== Macaca mulatta NDUFC2, NADH dehydrogenase [ubiquinone] 1 subunit C2 ==

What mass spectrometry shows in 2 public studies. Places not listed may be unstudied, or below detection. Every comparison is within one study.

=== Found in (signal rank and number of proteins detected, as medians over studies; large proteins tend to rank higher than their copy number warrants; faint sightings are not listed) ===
* heart [#150 of 3300 (1 study)]
* frontal pole [#340 of 6000 (1 study)]
* hypothalamus [#420 of 6100 (1 study)]
* superior temporal gyrus [#510 of 6000 (1 study)]
* pituitary gland [#620 of 7200 (1 study)]
* liver [#620 of 4900 (1 study)]
* thymus [#770 of 6800 (1 study)]
* duodenum [#820 of 5900 (1 study)]
* stomach [#920 of 6600 (1 study)]
* fallopian tube [#1000 of 6400 (1 study)]
* primary visual cortex [#540 of 1200 (1 study)]
* thyroid gland [#1100 of 5000 (1 study)]
* entorhinal cortex [#790 of 1300 (1 study)]
* carotid artery [#1800 of 4500 (1 study)]